Rattus norvegicus Usp39 (Ubiquitin carboxyl-terminal hydrolase 39)

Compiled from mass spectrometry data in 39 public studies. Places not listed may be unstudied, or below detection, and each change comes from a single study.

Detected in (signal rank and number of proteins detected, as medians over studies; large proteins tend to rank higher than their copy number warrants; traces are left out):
R28 cells	#720 of 4200 (1 study)
heart primordium	#1100 of 7200 (1 study)
thymus	#940 of 3800 (1 study)
primitive heart tube	#1400 of 7100 (1 study)
RCS cells	#1000 of 3400 (1 study)
oligodendrocyte precursor cells	#1300 of 3400 (1 study)
INS-1E cells	#1800 of 6300 (2 studies, 1500 to 2100)
cardiomyocytes	#1900 of 5500 (1 study)
NR8383 cells	#2000 of 6000 (1 study)
astrocytes	#1600 of 3700 (1 study)
prostate	#1700 of 3900 (1 study)
neurointermediate lobe of pituitary	#2500 of 7400 (2 studies, 2100 to 2900)
testis	#2000 of 4400 (2 studies, 1700 to 2200)
lung	#2800 of 7600 (2 studies, 2700 to 2800)
atrial cardiomyocytes	#2100 of 4400 (1 study)
nucleus accumbens	#2500 of 5900 (2 studies, 2200 to 2700)
spermatids	#2200 of 4200 (1 study)
cerebellum molecular layer	#2400 of 5100 (1 study)
PC12 cells	#2100 of 3700 (2 studies, 1800 to 2400)
submandibular gland	#2400 of 4700 (1 study)
spermatocytes	#2300 of 4300 (1 study)
cortical neurons	#2400 of 4700 (1 study)
INS-1 cells	#2500 of 5000 (1 study)
Sertoli cells	#2400 of 4400 (1 study)
cultured neuronal cells	#2900 of 6300 (1 study)
spinal cord	#3500 of 6900 (2 studies, 2400 to 4500)
heart	#3600 of 6700 (1 study)
bone marrow mesenchymal stromal cells	#4000 of 7300 (1 study)
cerebellar white matter	#3300 of 4900 (1 study)
left ventricle	#3500 of 5400 (1 study)
right ventricle	#3500 of 5300 (1 study)
right atrium	#3700 of 5700 (1 study)
glomerulus	#4000 of 6200 (1 study)
left atrium	#3800 of 5600 (1 study)
kidney	#4400 of 7300 (3 studies, 3200 to 4600)
hippocampus	#4900 of 8000 (3 studies, 2800 to 5000)

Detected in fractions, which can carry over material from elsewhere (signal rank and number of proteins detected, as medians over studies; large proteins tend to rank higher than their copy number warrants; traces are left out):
INS-1E cells, nucleus	#660 of 9300 (1 study)
forebrain, nucleus	#210 of 850 (1 study)
INS-1E cells, membranes	#1600 of 9300 (1 study)

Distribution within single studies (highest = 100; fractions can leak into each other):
fractions of INS-1E cells: nucleus 100, membranes 23, whole 16, cytoplasm 3

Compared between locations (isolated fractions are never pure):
cytoplasm vs total lysate — Rattus norvegicus INS-1E cells — 7.1-fold lower (n=3)
nucleus vs total lysate — Rattus norvegicus INS-1E cells — 5.9-fold higher (n=3)
testis vs kidney — Rattus norvegicus — 1.9-fold higher (n=4)
testis vs liver — Rattus norvegicus — 2.4-fold higher (n=3)